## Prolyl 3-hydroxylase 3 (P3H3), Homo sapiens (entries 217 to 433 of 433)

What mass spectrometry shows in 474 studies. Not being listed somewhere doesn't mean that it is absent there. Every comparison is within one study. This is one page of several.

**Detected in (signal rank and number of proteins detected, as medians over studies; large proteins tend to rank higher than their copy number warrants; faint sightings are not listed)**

  hESC-derived organoids; rank 3700 of 7200 (1 study)
  exocrine pancreas parenchyma; rank 3400 of 5900 (1 study)
  HEK293T cells (Homo sapiens with Severe acute respiratory syndrome coronavirus 2); rank 3200 of 5200 (1 study)
  ovarian tumor; rank 3800 of 7300 (3 studies, 2800 to 4400)
  A549 cells (Homo sapiens with Influenza A virus); rank 4100 of 8600 (1 study)
  N/TERT-1 keratinocytes; rank 3700 of 6900 (1 study)
  HLE-B3 cells; rank 3000 of 4600 (1 study)
  SUM159PT cells; rank 3500 of 6200 (2 studies, 2800 to 4200)
  GP2d cells; rank 3500 of 6200 (1 study)
  neural stem cells; rank 4100 of 8400 (2 studies, 3600 to 4700)
  LX-2 cells; rank 3800 of 7300 (2 studies, 3800 to 3900)
  bile duct; rank 3100 of 4600 (1 study)
  A549 cells; rank 3700 of 6900 (11 studies, middle half 3200 to 4500)
  Huh7 cells (Homo sapiens with Severe acute respiratory syndrome coronavirus 2); rank 3500 of 5900 (2 studies, 1800 to 5100)
  Mast97 cells; rank 4200 of 8700 (1 study)
  pancreatic neuroendocrine neoplasm; rank 3800 of 7000 (1 study)
  iPSC-derived cardiac cells; rank 3800 of 6800 (1 study)
  HEK293A cells; rank 3000 of 4400 (1 study)
  HEK293T cells; rank 3900 of 7100 (14 studies, middle half 3000 to 4700)
  liver; rank 3200 of 4600 (1 study)
  colorectal tumor; rank 4700 of 10000 (1 study)
  NCI-H2030 cells; rank 4200 of 7900 (1 study)
  HAP1 cells; rank 4000 of 7100 (9 studies, middle half 2900 to 4800)
  lung tumor; rank 3600 of 5800 (2 studies, 2700 to 4600)
  prostate cancer cells; rank 4300 of 8400 (2 studies, 3100 to 5600)
  QBI-293 cells; rank 4000 of 7000 (1 study)
  HEK293 cells; rank 4100 of 7200 (22 studies, middle half 3100 to 4700)
  TT cells; rank 4300 of 8100 (1 study)
  SK-OV-3 cells; rank 3400 of 4800 (1 study)
  SU.86.86 cells; rank 4300 of 7900 (1 study)
  Merkel cell carcinoma xenograft tumor (Homo sapiens with Mus musculus); rank 5000 of 11000 (1 study)
  Ishikawa cells; rank 3600 of 5400 (2 studies, 2500 to 4700)
  A375R cells; rank 3700 of 5600 (1 study)
  MAST109 cells; rank 4600 of 8700 (1 study)
  bronchial epithelial cells; rank 3700 of 5500 (1 study)
  HCT116 cells; rank 4600 of 8300 (5 studies, 3500 to 5100)
  metastatic pancreatic ductal adenocarcinoma tumor; rank 4200 of 7000 (1 study)
  head and neck squamous cell carcinoma tumor; rank 5000 of 9200 (1 study)
  Huh7 cells (Homo sapiens with SARS coronavirus); rank 4200 of 6500 (1 study)
  A549-ACE2 cells; rank 4200 of 6300 (1 study)
  A-498 cells; rank 4600 of 7400 (1 study)
  MEL202 R625G-DEG cells; rank 4700 of 7900 (1 study)
  KCNR cells; rank 5000 of 8700 (1 study)
  melanoma; rank 4600 of 7300 (1 study)
  293T cells (Homo sapiens with Severe acute respiratory syndrome coronavirus 2); rank 4700 of 7600 (1 study)
  NCI-H1975 cells; rank 4800 of 7900 (1 study)
  HT-29 cells; rank 5100 of 8600 (2 studies, 3900 to 6200)
  Flp-In 293 cells; rank 4800 of 7700 (1 study)
  A549-ACE2 cells (Homo sapiens with Severe acute respiratory syndrome coronavirus 2); rank 4400 of 6300 (1 study)
  293T cells; rank 4900 of 7600 (1 study)
  Huh7 cells; rank 4800 of 7400 (5 studies, 3900 to 7400)
  SW1990 cells; rank 4700 of 7000 (1 study)
  LS180 cells; rank 5900 of 11000 (1 study)
  OVCAR-3 cells; rank 5200 of 8700 (2 studies, 4200 to 6300)
  medulloblastoma; rank 5200 of 8200 (1 study)
  SW480 cells; rank 4800 of 6900 (3 studies, 3500 to 5100)
  medulloblastoma tumor; rank 5300 of 8300 (1 study)
  PANC-1 cells; rank 5300 of 8200 (2 studies, 5000 to 5500)
  liver metastasis; rank 4900 of 7000 (1 study)
  NCI-H1568 cells; rank 5000 of 7200 (1 study)
  PC-3 cells; rank 5600 of 9000 (1 study)
  LP-1 cells; rank 5400 of 8100 (1 study)
  cultured cancer cells; rank 5500 of 8300 (1 study)
  HEK293 Flp-In cells; rank 5600 of 8400 (1 study)
  SK-MEL-28 cells; rank 6900 of 11000 (1 study)
  MDA-MB-468 cells; rank 7600 of 11000 (1 study)

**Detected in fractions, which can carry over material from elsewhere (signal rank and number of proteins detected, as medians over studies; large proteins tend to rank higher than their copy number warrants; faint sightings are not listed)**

  fibroblasts, mitochondria; rank 220 of 2300 (1 study)
  fibroblasts, organelles; rank 680 of 6700 (1 study)
  fibroblasts, organelles (Homo sapiens with Murine respirovirus); rank 700 of 6700 (1 study)
  engineered vascular tissue, ECM-enriched extract (guanidine); rank 760 of 7800 (1 study)
  HEK293T cells, REEP5-positive ER membrane vesicles; rank 570 of 3700 (1 study)
  engineered vascular tissue, soluble extract; rank 860 of 8100 (1 study)
  fibroblasts, nucleus (Homo sapiens with Murine respirovirus); rank 870 of 6600 (1 study)
  fibroblasts, nucleus; rank 870 of 6600 (1 study)
  HAP1 cells, mitochondria; rank 660 of 2700 (1 study)
  foreskin fibroblasts, cytoplasm; rank 980 of 5900 (1 study)
  U2OS cells, mitochondria; rank 590 of 2100 (1 study)
  IMR-90 cells, insoluble fraction; rank 2000 of 7300 (1 study)
  IMR-90 cells, soluble fraction; rank 2000 of 7100 (1 study)
  glioblastoma cells, mitochondria-associated membranes; rank 2100 of 7500 (1 study)

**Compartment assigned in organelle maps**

  endoplasmic reticulum; MRC-5 cells, fibroblasts, HFFF2 cells, HEK293 cells, A549 cells

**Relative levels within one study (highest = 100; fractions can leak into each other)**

  soft tissue cancer cell lines 100, central nervous system cancer cell lines 74, autonomic ganglia cancer cell lines 71, pleura cancer cell lines 59, down to biliary tract cancer cell lines 7
  BT-549 cells 100, LCC2 cells 28, HCC1569 cells 14, HCC1954 cells 12, down to HCC1187 cells 10
  CAL-51 cells 100, HCC38 cells 62, HCC1143 cells 51, MDA-MB-157 cells 27, down to BT-20 cells 16
  SUM185PE cells 100, BT-549 cells 77, HCC2157 cells 70, MDA-MB-453 cells 42, down to MDA-MB-231 cells 28
  hepatic stellate cells 100, liver sinusoidal endothelial cells 28
  foreskin fibroblasts 100, embryoid bodies 34, induced pluripotent stem cells 28
  induced pluripotent stem cells 100, RKO cells 89, HT-29 cells 22
  foreskin fibroblasts 100, embryoid bodies 56, embryonic stem cells 50
  foreskin fibroblasts 100, embryonic stem cells 36, embryoid bodies 27
  CCRF-HSB-2 cells 100, KARPAS-45 cells 49, A3 cells 42, PF-382 cells 35, down to KOPN-8 cells 8
  KYSE-270 cells 100, TT cells 16, SU.86.86 cells 14
  foreskin fibroblasts 100, 2102Ep cells 9, embryonic stem cells 7
  iPSC-derived endothelial cells 100, HUVEC 64, induced pluripotent stem cells 15
  fractions of trophectoderm stem cells: whole 100, nanovesicles 64, extracellular vesicles 50
  SK-N-AS cells 100, HEK293T cells 29, Jurkat cells 8, CAL-33 cells 5
  RPE1 cells 100, U2OS cells 36, HCT116 cells 13, HEK293T cells 12
  HuH-6 cells 100, SNU-182 cells 58, HepG2 cells 34, PH5CH hepatocytes 18, down to PLC/PRF/5 cells 1
  LPS141 cells 100, SK-MEL-147 cells 72, BLM cells 54, NCI-H2030 cells 37, down to NCI-H1975 cells 26
  MIA PaCa-2 cells 100, SW1990 cells 11, PANC-1 cells 7, AsPC-1 cells 1
  Huh-6 cells 100, SNU-182 cells 58, HepG2 cells 34, PH5CH cells 18, down to PLC/PRF/5 cells 1
  astrocytes 100, GIN28 cells 48, GIN31 cells 46, GIN8 cells 32
  astrocytes membranes 100, GIN31 cells membranes 78, GIN28 cells membranes 64, GIN8 cells membranes 36
  fractions of HEK293T cells: REEP5-positive ER membrane vesicles 100, microsomes 20, whole 13
  fractions of HEK293T cells: SEC61b-positive ER membrane vesicles 100, microsomes 23, whole 10

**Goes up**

  human 1BR3-hTERT immortalized fibroblasts; 6 Gy irradiation (48 h) vs untreated, in PBRM1 knockout cells: 1.4× (n=2)
  human 22Rv1 prostate cancer cells vs human RWPE-1 benign prostate epithelial cells; 22Rv1 prostate cancer cells vs benign RWPE-1 cells, both in MEM: quantified only in 22Rv1 (n=3)
  surgically resected breast tissue from patients with triple-negative breast cancer; triple-negative breast tumor vs matched adjacent non-tumor tissue: 4.3× (n=9)
  human BT-549 breast cancer cells vs human MCF-10A breast epithelial cells; BT-549 triple-negative breast cancer cells vs non-tumorigenic MCF-10A cells: 9.8× (n=9)
  human C3A hepatocellular carcinoma cells; 3D culture vs 2D culture: 3.4× (n=3)
  human Calu-3 lung adenocarcinoma cells; ancestral SARS-CoV-2 (7 days) vs UV-inactivated ancestral virus: 1.5× (n=3)
  human Calu-3 lung adenocarcinoma cells; ancestral SARS-CoV-2 (7 days) vs not infected: 1.5× (n=3)
  human Calu-3 lung adenocarcinoma cells; alpha variant SARS-CoV-2 (7 days) vs not infected: 1.7× (n=3)
  brain microvessels isolated from post-mortem human cortex; development group (neonates and infants) vs children and adults: 28× (n=10)
  human NCI-H1299 lung adenocarcinoma cells; PFN1 overexpression vs empty vector: 1.5× (n=3)
  human HEK293 cells; MRPS27 knockout vs wild type: 1.7× (n=4)
  human HEK293 cells; COX6B1 knockout vs wild type: 1.6× (n=3)
  human HEK293 cells; ATP5F1B knockout vs wild type: 1.7× (n=3)
  human HEK293T cells; chronic heat stress 39 °C for 4 days vs 37 °C, wild type: 1.9× (n=3)
  human Hep3B hepatoma cells with endogenous PNPLA3 (HiBiT-tagged); PNPLA3-I148M vs wild-type PNPLA3: 1.6× (n=8)
  human Hep3B hepatoma cells with endogenous PNPLA3 (HiBiT-tagged); PNPLA3-I148M vs wild-type PNPLA3, both treated with oleic acid for 16 h: 1.4× (n=8)
  induced hepatocytes differentiated from human iPSCs in culture vs human induced pluripotent stem cells; induced hepatocytes vs iPSCs, both control: 1.6× (n=5)
  small extracellular vesicles from the supernatant of human iPSC-derived astrocytes; JC polyomavirus infection (day 14) vs mock infection: 2.4× (n=4)
  small extracellular vesicles from the supernatant of human iPSC-derived astrocytes; JC polyomavirus infection (day 28) vs mock infection: 2.5× (n=4)
  human iPSC-derived endothelial cells vs human induced pluripotent stem cells; iPSC-derived endothelial cells (day 21) vs undifferentiated iPSCs: 6.5× (n=3)
  human induced pluripotent stem cells differentiated into keratinocytes in culture; day 17 of differentiation vs day 0: 2.1× (n=5)
  human K029A melanoma cells; chronic BRAF-inhibitor resistant vs parental, both DMSO-treated: 5.2× (n=3)
  human K562 chronic myeloid leukemia cells and their imatinib-resistant derivative ImR; imatinib-resistant ImR vs parental K562, both drug-free: 1.5× (n=4)
  lung tissue of non-small cell lung cancer patients; lung tumor vs normal tumor-adjacent tissue: 2.9× (n=25)
  formalin-fixed paraffin-embedded pancreas tissue from people; pancreatic ductal adenocarcinoma vs normal: 3.1× (n=9)
  in vitro differentiated human SGBS adipocytes; 10 µM TCBPA vs DMSO (8 days): 1.5× (n=4)
  human SH-SY5Y neuroblastoma cells; retinoic acid in 10% FBS for 6 days vs undifferentiated: 1.7× (n=3)
  human SH-SY5Y neuroblastoma cells; retinoic acid then retinoic acid plus TPA in 10% FBS for 6 days vs undifferentiated: 1.6× (n=3)

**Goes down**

  migrasomes purified from human 786-O renal carcinoma cells; ITM2B knockdown vs control: 1.5× (n=3)
  human A431 epidermoid carcinoma cells; gefitinib (48 h) vs untreated, both with control siRNA: 1.6× (n=3)
  human acute myeloid leukaemia cells; TGS1 knockdown vs control shRNA: 1.9× (n=3)
  human cerebral organoids derived from stem cells; day 43 vs day 0 of differentiation: 1.5× (n=4)
  10-week cortical organoids differentiated from human induced pluripotent stem cells vs human induced pluripotent stem cells (UCLiOO017-A-1 line); cortical organoids (IDMA medium) vs undifferentiated iPSCs: quantified only in iPSC (n=3)
  cultured human cancer cells carrying mutant p53 R273H; p53 and p62 double knockdown vs control shRNA: 1.7× (n=2)
  cultured human cells; covalent PIN1 inhibitor CL41 vs DMSO: 1.4× (n=2)
  cultured human cells; covalent PIN1 inhibitor CL71 vs DMSO: 1.4× (n=2)
  human cultured cells; cysteine vs untreated: 1.7× (n=3)
  human neural stem cells differentiated in culture for 14 days vs human neural stem cells in culture; 14 days of differentiation (PBS) vs undifferentiated: 2.5× (n=3)
  adipocytes differentiated in culture from stromal vascular fraction cells of human subcutaneous adipose tissue; rosiglitazone vs solvent control: 2.5× (n=7)
  embryoid bodies differentiated from human HS980 embryonic stem cells vs human HS980 embryonic stem cells; embryoid body differentiation vs undifferentiated stem cells: 1.3× (n=3)
  human H9 embryonic stem cells grown on Matrigel after passage on mouse feeder fibroblasts; DAP5 shRNA knockdown vs non-targeting shRNA: 2.6× (n=4)
  patient-derived GNS166 glioma stem cells cultured as adherent neural stem cell cultures; 5 µM FRB44 vs untreated: 2.2× (n=4)
  patient-derived GNS166 glioma stem cells cultured as adherent neural stem cell cultures; 5 µM FRB56 vs untreated: 2.1× (n=4)
  human HCT116 cells with auxin-inducible degron-tagged UPF1; auxin-induced UPF1 depletion (24 h) vs DMSO: 1.6× (n=4)
  human Flp-In T-REx HEK293 cells inducibly expressing V5-FLAG-tagged GCase or empty vector; E326K GCase overexpression vs empty vector: 1.3× (n=2)
  human HT-1080 cells; PSTK knockout vs wild type, both treated with BSO: 2× (n=5)
  human HT29 colorectal cancer cells; PHD2 and GSTP1 double knockout vs control: 1.6× (n=3)
  human Huh7 hepatoma cells; SARS-CoV infection (48 h) vs mock: 1.4× (n=3)
  human Huh7 cells; 10 µM DUBTAC A1 (48 h) vs DMSO: 1.5× (n=3)
  human hiPSC-derived Ngn2-induced neurons vs human hiPSCs; Ngn2-induced neurons (18 days) vs hiPSCs: 2.8× (n=2)
  H9 human embryonic stem cells differentiating into induced neurons by NGN2 induction; day 1 vs day 0 of neuronal differentiation: 1.7× (n=2)
  H9 human embryonic stem cells differentiating into induced neurons by NGN2 induction; day 2 vs day 0 of neuronal differentiation: 1.5× (n=2)
  H9 human embryonic stem cells differentiating into induced neurons by NGN2 induction; day 4 vs day 0 of neuronal differentiation: 2× (n=2)
  H9 human embryonic stem cells differentiating into induced neurons by NGN2 induction; day 6 vs day 0 of neuronal differentiation: 2.5× (n=2); this study has 3 more such comparisons
  human iPSC-derived cells carrying doxycycline-inducible NGN2, cultured feeder-free; day 7 of neuronal induction vs undifferentiated iPSCs: 6.9× (n=3)
  human iPSC-derived cells carrying doxycycline-inducible NGN2, cultured feeder-free; day 14 of neuronal induction vs undifferentiated iPSCs: 5.6× (n=3)
  human induced pluripotent stem cells 201B7 vs human dermal fibroblasts HDF1388 in culture; iPSC 201B7 vs parental dermal fibroblasts: 4× (n=3)
  human KOLF2.1J iPSCs differentiated into neurons in culture; day 3 of neuronal differentiation vs undifferentiated iPSCs: 1.8× (n=5)
  human KOLF2.1J iPSCs differentiated into neurons in culture; day 7 of neuronal differentiation vs undifferentiated iPSCs: 9.3× (n=5)
  human KOLF2.1J iPSCs differentiated into neurons in culture; day 10 of neuronal differentiation vs undifferentiated iPSCs: 29× (n=5)
  human KOLF2.1J iPSCs differentiated into neurons in culture; day 14 of neuronal differentiation vs undifferentiated iPSCs: 31× (n=5); this study has 2 more such comparisons
  immortalized human KM155C25 skeletal muscle satellite cells; differentiation day 1 (24 h) vs proliferating myoblasts (day -1): 1.4× (n=3)
  immortalized human KM155C25 skeletal muscle satellite cells; differentiation day 2 (48 h) vs proliferating myoblasts (day -1): 1.5× (n=3)
  immortalized human KM155C25 skeletal muscle satellite cells; differentiation day 3 (72 h) vs proliferating myoblasts (day -1): 1.5× (n=3)
  immortalized human KM155C25 skeletal muscle satellite cells; differentiation day 4 (96 h) vs proliferating myoblasts (day -1): 1.5× (n=3)
  human MCF7 breast cancer cells; long-term estrogen-deprived (LTED) vs parental, both serum-starved and unstimulated: quantified only in parental 0 min (n=3)
  human MDA-MB-231 triple-negative breast cancer cells; radioresistant vs parental (radiosensitive): 3.6× (n=3)
  human MO3.13 oligodendroglial cell line; PMA vs untreated: 2.7× (n=3)
  human NB1 neuroblastoma cells; ALKAL2 with lorlatinib vs ALKAL2 alone, 24 h: 1.5× (n=2)
  human PANC-1 pancreatic cancer cells; RMC-7977 (168 h) vs DMSO: 2.4× (n=3)
  human PC3 cells; compound T (48 h) vs DMSO: 1.7× (n=3)
  human RD embryonal rhabdomyosarcoma cells; STAU1 knockdown vs control: 1.7× (n=3)
  human ReNcell neural stem cells differentiated into neurons; day 3 vs day 0 of neuronal induction, 2D culture: 1.8× (n=2)
  human ReNcell neural stem cells differentiated into neurons; day 8 vs day 0 of neuronal induction, 2D culture: 2.5× (n=2)
  human ReNcell neural stem cells differentiated into neurons; day 18 vs day 0 of neuronal induction, 2D culture: 2.7× (n=2)
  human RPE1 cells arrested in G1 with palbociclib; enlarged cells vs contact-inhibited cells, both in palbociclib for 6 days: 1.8× (n=3)
  in vitro differentiated human SGBS adipocytes; rosiglitazone vs DMSO (8 days): 1.7× (n=3)
  human SH-SY5Y neuroblastoma cells; differentiated vs undifferentiated, wild type: 2.5× (n=3)
  full-thickness skin biopsies from leg wounds of healthy older adults; 2 days after wounding vs 1 day after wounding: 2× (n=14)
  human SKOV3-IP1 ovarian cancer cells; 500 nM decitabine vs untreated: quantified only in control (n=3)
  human SUM159 breast cancer cells; MZ1-resistant vs parental: 15× (n=4)
  human U-2 OS osteosarcoma cells; CPSF6 knockdown vs non-silencing control, both at 37 °C: 1.6× (n=4)
  chromatin fraction of human U2OS cells; H2O2 (60 min) vs untreated: 2.1× (n=4)
  primary human umbilical vein endothelial cells (HUVEC); 1 mM glyoxal (48 h) vs untreated: 1.7× (n=4)
  primary human umbilical vein endothelial cells (HUVEC) cultured in vitro; 1 mM glyoxal (48 h) vs untreated: 1.6× (n=4)
  tissue-engineered human veins; reconditioning with whole blood vs decellularized: 1.3× (n=15)
  human WPMY-1 prostate stromal cells; miR-141 overexpression vs scrambled control: quantified only in Scrambled control (n=3)

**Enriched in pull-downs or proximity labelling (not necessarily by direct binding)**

  pull-downs with NeutrAvidin beads from lysates of human bone marrow stromal cells; 6psHA pull-down vs biotin alone: quantified only in 6psHA (n=5)
  human HEK293T cells expressing EMC3-mScarlet epitope-tag constructs; ER-tag anti-HA IP vs control-tag IP: quantified only in ER IP (n=3)
  streptavidin pull-downs from human RCC4 clear cell renal carcinoma cells expressing TurboID fusions; HILPDA-TurboID pull-down vs NES-TurboID pull-down: 5.6× (n=2)

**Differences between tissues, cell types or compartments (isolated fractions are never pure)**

  Homo sapiens; embryonal carcinoma cells vs foreskin fibroblasts: 10× lower (n=3)
  Homo sapiens; cancer-associated fibroblasts vs cancer cell lines: 17× higher (n=3)
  Homo sapiens; embryonic stem cells vs foreskin fibroblasts: 15× lower (n=3)
  Homo sapiens; fibroblasts vs embryonic stem cells: 4.7× higher (n=3)
  Homo sapiens; fibroblasts vs iPSCs: 3.6× higher (n=3)
  Homo sapiens; foreskin fibroblasts vs H9 embryonic stem cells: 2× higher (n=3)
  Homo sapiens; foreskin fibroblasts vs HS980 embryonic stem cells: 2.8× higher (n=3)
  Homo sapiens foreskin fibroblasts; nuclear vs cytoplasmic fraction, mock-infected: 3.1× lower (n=3)
  Homo sapiens; immortalized HCMEC/D3 cells vs primary HBMVEC: 9.8× lower (n=3)
  Homo sapiens HEK293F cells; nuclear fraction vs cytoplasmic fraction: 2.2× lower (n=4)
  human HEK293T cells expressing cleavable epitope-tagged REEP5; microsomes vs cell lysate: 1.4× higher (n=3)
  human HEK293T cells expressing cleavable epitope-tagged SEC61b; microsomes vs cell lysate: 2.1× higher (n=3)
  Homo sapiens; hepatic stellate cells vs hepatocytes: quantified only in Stellate cells (n=3)
  Homo sapiens; HepG2 cells vs PH5CH hepatocytes: 1.8× higher (n=3)
  Homo sapiens; HLE cells vs PH5CH hepatocytes: 21× lower (n=3)
  Homo sapiens; HT-29 cells vs iPSCs: 4.4× lower (n=3)
  Homo sapiens; HUVECs vs iPSCs: 4.3× higher (n=3)
  Homo sapiens; stroma vs tumor epithelium: 2.4× higher (n=15)
  Homo sapiens; PC3 vs 22RV1 cells, both vehicle controls in full medium: 4.5× lower (n=2)
  Homo sapiens; subacromial bursa vs supraspinatus tendon: 1.5× lower (n=7)
  Homo sapiens trophectoderm stem cells; extracellular vesicles vs whole cell lysate: 1.8× lower (n=6)

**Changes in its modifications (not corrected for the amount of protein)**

  S694 phosphorylation (Q8IVL6): human foreskin fibroblast HFF-1 cells; monkeypox virus infection (24 h) vs mock: 1.6× higher (n=5)